== AP001781.2 novel protein in Homo sapiens [ENSP00000482396.1] ==

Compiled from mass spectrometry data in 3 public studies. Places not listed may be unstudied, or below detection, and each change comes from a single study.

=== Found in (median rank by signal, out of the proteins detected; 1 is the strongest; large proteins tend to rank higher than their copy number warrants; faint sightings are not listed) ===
cervical squamous cell carcinoma cells; rank 3600 of 6300 (1 study)
K562 cells; rank 5000 of 8100 (1 study)
NALM-6 cells; rank 5200 of 8100 (1 study)

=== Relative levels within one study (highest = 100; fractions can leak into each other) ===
BE-13 cells 100, ALL-PO cells 80, CCRF-CEM cells 69, A3 cells 69, down to KOPN-8 cells 43